Tb927.10.2240 – RNA binding protein in Trypanosoma brucei [Tb927.10.2240:mRNA-p1]

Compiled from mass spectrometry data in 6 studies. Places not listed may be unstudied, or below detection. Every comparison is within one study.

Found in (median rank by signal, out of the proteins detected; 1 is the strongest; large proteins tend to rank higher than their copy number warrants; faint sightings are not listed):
- cultured cells: #400 of 3700 (4 studies, 220 to 450)
- bloodstream form: #410 of 3900 (1 study)

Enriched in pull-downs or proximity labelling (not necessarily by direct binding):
- anti-GFP pull-downs from procyclic-form Trypanosoma brucei brucei cells | eYFP-MVP1 pull-down vs untagged parental control, Triton X-100 low salt | 2.7× (n=3)